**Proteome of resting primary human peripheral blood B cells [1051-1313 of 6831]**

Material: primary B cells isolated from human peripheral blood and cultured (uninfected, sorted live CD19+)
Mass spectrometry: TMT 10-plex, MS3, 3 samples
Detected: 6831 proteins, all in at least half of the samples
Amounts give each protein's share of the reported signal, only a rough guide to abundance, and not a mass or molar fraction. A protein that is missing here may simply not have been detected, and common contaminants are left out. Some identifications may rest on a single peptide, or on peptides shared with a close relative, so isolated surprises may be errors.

U4/U6 small nuclear ribonucleoprotein Prp4 (PRPF4): 0.024%; Deoxynucleotidyltransferase terminal-interacting protein 2 (DNTTIP2): 0.024%; Lon protease homolog, mitochondrial (LONP1): 0.024%; Actin-related protein 3B (ACTR3B): 0.024%; Aldehyde dehydrogenase family 16 member A1 (ALDH16A1): 0.024%; COP9 signalosome complex subunit 3 (COPS3): 0.024%; Serine/arginine-rich splicing factor 7 (SRSF7): 0.024%; Serine/threonine-protein kinase 26 (STK26): 0.024%; Calcium uptake protein 1, mitochondrial (MICU1): 0.024%; Interferon-induced GTP-binding protein Mx2 (MX2): 0.024%; Cytokine-like nuclear factor N-PAC (GLYR1): 0.024%; GEM-interacting protein (GMIP): 0.024%; KH domain-containing, RNA-binding, signal transduction-associated protein 1 (KHDRBS1): 0.024%; Serum response factor-binding protein 1 (SRFBP1): 0.024%; Charged multivesicular body protein 2b (CHMP2B): 0.024%; Chromatin-remodeling ATPase INO80 (INO80): 0.024%.
Eukaryotic translation initiation factor 3 subunit I (EIF3I): 0.024%; Intermembrane lipid transfer protein VPS13A (VPS13A): 0.024%; Ubiquitin carboxyl-terminal hydrolase 14 (USP14): 0.024%; RNA-binding protein 15 (RBM15): 0.024%; N-acetyl-D-glucosamine kinase (NAGK): 0.024%; LIM domain only protein 7 (LMO7): 0.024%; Zinc finger CCCH domain-containing protein 14 (ZC3H14): 0.024%; Proteasome subunit alpha type-6 (PSMA6): 0.024%; Vacuolar protein sorting-associated protein 16 homolog (VPS16): 0.024%; E3 ubiquitin-protein ligase BRE1A (RNF20): 0.024%; SWI/SNF-related matrix-associated actin-dependent regulator of chromatin subfamily E member 1 (SMARCE1): 0.024%; eIF5-mimic protein 2 (BZW1): 0.024%; Alpha-adducin (ADD1): 0.024%; Exosome complex exonuclease RRP44 (DIS3): 0.024%; Tyrosine-protein kinase Fgr (FGR): 0.024%; EF-hand domain-containing protein D2 (EFHD2): 0.024%.
Rootletin (CROCC): 0.024%; HLA class II histocompatibility antigen, DO beta chain (HLA-DOB): 0.024%; Band 4.1-like protein 3 (EPB41L3): 0.024%; Small ribosomal subunit protein eS7 (RPS7): 0.024%; Beta-2-microglobulin (B2M): 0.024%; E3 ubiquitin-protein ligase BRE1B (RNF40): 0.024%; GTP-binding protein 4 (GTPBP4): 0.024%; Ubiquitin-conjugating enzyme E2 variant 1 (UBE2V1): 0.024%; YTH domain-containing protein 1 (YTHDC1): 0.024%; Vesicle-associated membrane protein-associated protein A (VAPA): 0.024%; Syntaxin-7 (STX7): 0.024%; CWF19-like protein 2 (CWF19L2): 0.024%; Epidermal growth factor receptor substrate 15 (EPS15): 0.024%; Mitogen-activated protein kinase kinase kinase 5 (MAP3K5): 0.024%; Coiled-coil domain-containing protein 93 (CCDC93): 0.024%; Protein MTSS 1 (MTSS1): 0.024%.
Nuclear receptor coactivator 3 (NCOA3): 0.024%; Isocitrate dehydrogenase [NADP] cytoplasmic (IDH1): 0.024%; TBC1 domain family member 1 (TBC1D1): 0.024%; Apoptotic protease-activating factor 1 (APAF1): 0.024%; Actin-like protein 6A (ACTL6A): 0.024%; Apoptosis-inducing factor 1, mitochondrial (AIFM1): 0.024%; Signal recognition particle subunit SRP72 (SRP72): 0.024%; Tuftelin-interacting protein 11 (TFIP11): 0.024%; Cell division cycle 5-like protein (CDC5L): 0.023%; Enhancer of rudimentary homolog (ERH): 0.023%; Nucleolar protein 14 (NOP14): 0.023%; Far upstream element-binding protein 3 (FUBP3): 0.023%; Histone deacetylase 2 (HDAC2): 0.023%; Tropomyosin alpha-4 chain (TPM4): 0.023%; CCHC-type zinc finger nucleic acid binding protein (CNBP): 0.023%; Inosine-5'-monophosphate dehydrogenase 2 (IMPDH2): 0.023%.
Histone-lysine N-methyltransferase EHMT2 (EHMT2): 0.023%; Telomere-associated protein RIF1 (RIF1): 0.023%; RRP12-like protein (RRP12): 0.023%; Nucleolar protein 8 (NOL8): 0.023%; HLA class I histocompatibility antigen, A alpha chain (HLA-A): 0.023%; Protein NipSnap homolog 2 (NIPSNAP2): 0.023%; Splicing factor, arginine/serine-rich 19 (SCAF1): 0.023%; Aminopeptidase B (RNPEP): 0.023%; Dehydrogenase/reductase SDR family member 4 (DHRS4): 0.023%; Large ribosomal subunit protein uL23 (RPL23A): 0.023%; AP-2 complex subunit alpha-1 (AP2A1): 0.023%; Myosin phosphatase Rho-interacting protein (MPRIP): 0.023%; Coatomer subunit beta (COPB1): 0.023%; Kinetochore-associated protein DSN1 homolog (DSN1): 0.023%; Glutathione S-transferase kappa 1 (GSTK1): 0.023%; MICAL-like protein 1 (MICALL1): 0.023%.
Serine/threonine-protein kinase 24 (STK24): 0.023%; Probable JmjC domain-containing histone demethylation protein 2C (JMJD1C): 0.023%; Ras GTPase-activating protein 2 (RASA2): 0.023%; Proteasome subunit beta type-2 (PSMB2): 0.023%; 1-acyl-sn-glycerol-3-phosphate acyltransferase epsilon (AGPAT5): 0.023%; Peptidyl-prolyl cis-trans isomerase FKBP5 (FKBP5): 0.023%; Small ribosomal subunit protein uS12 (RPS23): 0.023%; GTP:AMP phosphotransferase AK3, mitochondrial (AK3): 0.023%; Pre-mRNA-splicing factor ATP-dependent RNA helicase DHX16 (DHX16): 0.023%; Tubulin-specific chaperone A (TBCA): 0.023%; Protein transport protein Sec16A (SEC16A): 0.023%; Syntaxin-5 (STX5): 0.023%; Protein SDA1 homolog (SDAD1): 0.023%; Serine/threonine-protein phosphatase 6 catalytic subunit (PPP6C): 0.023%; DNA replication licensing factor MCM5 (MCM5): 0.023%; NADH dehydrogenase [ubiquinone] flavoprotein 3, mitochondrial (NDUFV3): 0.023%.
RNA-binding protein 39 (RBM39): 0.023%; Nuclear factor related to kappa-B-binding protein (NFRKB): 0.023%; U3 small nucleolar RNA-associated protein 6 homolog (UTP6): 0.023%; Complex I assembly factor ACAD9, mitochondrial (ACAD9): 0.023%; cAMP-dependent protein kinase type I-alpha regulatory subunit (PRKAR1A): 0.023%; E3 ubiquitin/ISG15 ligase TRIM25 (TRIM25): 0.023%; Choline-phosphate cytidylyltransferase A (PCYT1A): 0.023%; Protein FAM76B (FAM76B): 0.023%; F-BAR domain only protein 1 (FCHO1): 0.023%; Paired box protein Pax-5 (PAX5): 0.023%; Histone-lysine N-methyltransferase SETD1A (SETD1A): 0.023%; V-type proton ATPase subunit C 1 (ATP6V1C1): 0.023%; Large ribosomal subunit protein eL15 (RPL15): 0.022%; Zinc finger protein 318 (ZNF318): 0.022%; Zinc finger protein 22 (ZNF22): 0.022%; ADP-ribosylation factor-binding protein GGA2 (GGA2): 0.022%.
FACT complex subunit SSRP1 (SSRP1): 0.022%; Mitogen-activated protein kinase 1 (MAPK1): 0.022%; Pre-mRNA-splicing factor ISY1 homolog (ISY1): 0.022%; Large ribosomal subunit protein eL22 (RPL22): 0.022%; ATP-dependent RNA helicase DHX8 (DHX8): 0.022%; Lysozyme C (LYZ): 0.022%; Sterile alpha motif domain-containing protein 9-like (SAMD9L): 0.022%; Double-strand-break repair protein rad21 homolog (RAD21): 0.022%; Serine/arginine-rich splicing factor 1 (SRSF1): 0.022%; Histidine--tRNA ligase, cytoplasmic (HARS1): 0.022%; Vacuolar protein sorting-associated protein 35 (VPS35): 0.022%; Large ribosomal subunit protein eL29 (RPL29): 0.022%; Extended synaptotagmin-1 (ESYT1): 0.022%; A-kinase anchor protein 8-like (AKAP8L): 0.022%; Methylcrotonoyl-CoA carboxylase beta chain, mitochondrial (MCCC2): 0.022%; ATP-dependent RNA helicase SUPV3L1, mitochondrial (SUPV3L1): 0.022%.
Probable ATP-dependent RNA helicase DHX37 (DHX37): 0.022%; Coiled-coil and C2 domain-containing protein 1A (CC2D1A): 0.022%; C-myc promoter-binding protein (DENND4A): 0.022%; Death-associated protein 1 (DAP): 0.022%; Histone acetyltransferase KAT7 (KAT7): 0.022%; Splicing factor 45 (RBM17): 0.022%; Small ribosomal subunit protein eS21 (RPS21): 0.022%; Telomeric repeat-binding factor 2 (TERF2): 0.022%; DnaJ homolog subfamily C member 7 (DNAJC7): 0.022%; ATP-dependent 6-phosphofructokinase, muscle type (PFKM): 0.022%; Isocitrate dehydrogenase [NAD] subunit gamma, mitochondrial (IDH3G): 0.022%; VPS35 endosomal protein-sorting factor-like (VPS35L): 0.022%; 2-oxoadipate dehydrogenase complex component E1 (DHTKD1): 0.022%; PHD finger protein 14 (PHF14): 0.022%; Phosphatidylinositol 4-kinase alpha (PI4KA): 0.022%; Phosphoglucomutase-1 (PGM1): 0.022%.
L-lactate dehydrogenase B chain (LDHB): 0.022%; AP-1 complex subunit gamma-1 (AP1G1): 0.022%; Pre-mRNA-splicing factor SLU7 (SLU7): 0.022%; PEST proteolytic signal-containing nuclear protein (PCNP): 0.022%; Dolichyl-diphosphooligosaccharide--protein glycosyltransferase subunit 2 (RPN2): 0.022%; Erbin (ERBIN): 0.022%; ATP-dependent RNA helicase DHX29 (DHX29): 0.022%; GTP-binding nuclear protein Ran (RAN): 0.022%; Striatin (STRN): 0.022%; Methionine--tRNA ligase, cytoplasmic (MARS1): 0.022%; V-type proton ATPase catalytic subunit A (ATP6V1A): 0.022%; Transcription initiation factor TFIID subunit 1 (TAF1): 0.022%; Actin, cytoplasmic 1 (ACTB): 0.022%; Oxysterol-binding protein 1 (OSBP): 0.022%; Non-structural maintenance of chromosomes element 3 homolog (NSMCE3): 0.022%; Proto-oncogene c-Rel (REL): 0.022%.
CAP-Gly domain-containing linker protein 2 (CLIP2): 0.022%; Large ribosomal subunit protein eL42 (RPL36A): 0.022%; Lysine-specific demethylase 5A (KDM5A): 0.022%; CDK5 regulatory subunit-associated protein 3 (CDK5RAP3): 0.022%; Dynactin subunit 2 (DCTN2): 0.022%; NAD-dependent malic enzyme, mitochondrial (ME2): 0.022%; Arginine/serine-rich protein PNISR (PNISR): 0.022%; CYFIP-related Rac1 interactor B (CYRIB): 0.022%; RNA polymerase II-associated protein 3 (RPAP3): 0.022%; pre-mRNA 3' end processing protein WDR33 (WDR33): 0.022%; Alpha-centractin (ACTR1A): 0.022%; Splicing factor 3A subunit 2 (SF3A2): 0.022%; Thimet oligopeptidase (THOP1): 0.022%; Acylamino-acid-releasing enzyme (APEH): 0.022%; Large ribosomal subunit protein uL22 (RPL17): 0.022%; ATP-dependent RNA helicase DHX30 (DHX30): 0.021%.
Ribosomal RNA-processing protein 8 (RRP8): 0.021%; Histone acetyltransferase KAT6A (KAT6A): 0.021%; Regulation of nuclear pre-mRNA domain-containing protein 1B (RPRD1B): 0.021%; Elongation factor 1-delta (EEF1D): 0.021%; AT-rich interactive domain-containing protein 2 (ARID2): 0.021%; Aflatoxin B1 aldehyde reductase member 2 (AKR7A2): 0.021%; Pleckstrin homology domain-containing family O member 2 (PLEKHO2): 0.021%; Endophilin-B2 (SH3GLB2): 0.021%; Protein BANP (BANP): 0.021%; Mitochondrial carrier homolog 2 (MTCH2): 0.021%; Polypyrimidine tract-binding protein 3 (PTBP3): 0.021%; Transportin-1 (TNPO1): 0.021%; ADP-ribosylation factor GTPase-activating protein 2 (ARFGAP2): 0.021%; Patatin-like phospholipase domain-containing protein 6 (PNPLA6): 0.021%; Bromodomain adjacent to zinc finger domain protein 1A (BAZ1A): 0.021%; Hypoxia up-regulated protein 1 (HYOU1): 0.021%.
Complement receptor type 1 (CR1): 0.021%; Protein PAXX (PAXX): 0.021%; AP-2 complex subunit mu (AP2M1): 0.021%; Phosphatidylinositol 5-phosphate 4-kinase type-2 alpha (PIP4K2A): 0.021%; Histone-lysine N-methyltransferase EHMT1 (EHMT1): 0.021%; Phosphoenolpyruvate carboxykinase [GTP], mitochondrial (PCK2): 0.021%; Cysteine and histidine-rich domain-containing protein 1 (CHORDC1): 0.021%; Proteasome subunit beta type-8 (PSMB8): 0.021%; Ubiquitin carboxyl-terminal hydrolase 48 (USP48): 0.021%; Ribonuclease inhibitor (RNH1): 0.021%; Oxysterol-binding protein-related protein 10 (OSBPL10): 0.021%; DNA mismatch repair protein Msh6 (MSH6): 0.021%; Serine/threonine-protein kinase B-raf (BRAF): 0.021%; Glycerol-3-phosphate dehydrogenase, mitochondrial (GPD2): 0.021%; E3 ubiquitin-protein ligase UBR2 (UBR2): 0.021%; Ras GTPase-activating-like protein IQGAP2 (IQGAP2): 0.021%.
Isoleucine--tRNA ligase, cytoplasmic (IARS1): 0.021%; Trinucleotide repeat-containing gene 6B protein (TNRC6B): 0.021%; Annexin A7 (ANXA7): 0.021%; Receptor expression-enhancing protein 5 (REEP5): 0.021%; U2 small nuclear ribonucleoprotein B'' (SNRPB2): 0.021%; Transcriptional repressor p66-beta (GATAD2B): 0.021%; Vascular endothelial zinc finger 1 (VEZF1): 0.021%; Proteasomal ubiquitin receptor ADRM1 (ADRM1): 0.021%; NADH dehydrogenase [ubiquinone] 1 beta subcomplex subunit 6 (NDUFB6): 0.021%; Mannosyl-oligosaccharide glucosidase (MOGS): 0.021%; Nuclear cap-binding protein subunit 3 (NCBP3): 0.021%; Tetratricopeptide repeat protein 7A (TTC7A): 0.021%; Syndetin (VPS50): 0.021%; Eukaryotic translation initiation factor 2 subunit 1 (EIF2S1): 0.021%; Core-binding factor subunit beta (CBFB): 0.021%; Glyoxylate reductase/hydroxypyruvate reductase (GRHPR): 0.021%.
A-kinase anchor protein 11 (AKAP11): 0.021%; Nuclear receptor corepressor 2 (NCOR2): 0.021%; Synaptosomal-associated protein 23 (SNAP23): 0.021%; Leucine-rich repeat-containing protein 47 (LRRC47): 0.021%; E3 ubiquitin-protein ligase HECTD1 (HECTD1): 0.021%; U5 small nuclear ribonucleoprotein 40 kDa protein (SNRNP40): 0.021%; Regulator of G-protein signaling 19 (RGS19): 0.021%; DnaJ homolog subfamily A member 2 (DNAJA2): 0.021%; General transcription factor IIF subunit 2 (GTF2F2): 0.021%; Guanylate-binding protein 1 (GBP1): 0.021%; Microfibrillar-associated protein 1 (MFAP1): 0.021%; CWF19-like protein 1 (CWF19L1): 0.021%; Cytoplasmic dynein 1 intermediate chain 2 (DYNC1I2): 0.021%; Protein FAM107B (FAM107B): 0.021%; 14-3-3 protein theta (YWHAQ): 0.021%; Adapter SH3BGRL (SH3BGRL): 0.021%.
ATPase WRNIP1 (WRNIP1): 0.021%; Cytoskeleton-associated protein 4 (CKAP4): 0.021%; Syntaxin-binding protein 3 (STXBP3): 0.021%; Calcineurin-binding protein cabin-1 (CABIN1): 0.021%; 26S proteasome regulatory subunit 6B (PSMC4): 0.021%; Peregrin (BRPF1): 0.021%; Eukaryotic translation initiation factor 3 subunit J (EIF3J): 0.021%; Large ribosomal subunit protein uL15 (RPL27A): 0.021%; Serine/threonine-protein kinase Nek7 (NEK7): 0.021%; Cold shock domain-containing protein E1 (CSDE1): 0.021%; Integrator complex subunit 4 (INTS4): 0.021%; Nuclear factor of activated T-cells, cytoplasmic 2 (NFATC2): 0.021%; DNA repair protein XRCC1 (XRCC1): 0.021%; Ras-related protein Rab-1A (RAB1A): 0.021%; PHD finger protein 20-like protein 1 (PHF20L1): 0.021%; Nuclear protein MDM1 (MDM1): 0.021%.
Small ribosomal subunit protein uS15 (RPS13): 0.021%; Pleckstrin homology domain-containing family G member 1 (PLEKHG1): 0.021%; Ras-related protein Rab-7a (RAB7A): 0.021%; Eukaryotic translation initiation factor 3 subunit D (EIF3D): 0.021%; Nuclear pore complex protein Nup155 (NUP155): 0.021%; Proteasome subunit alpha type-3 (PSMA3): 0.021%; Ribonuclease H2 subunit A (RNASEH2A): 0.021%.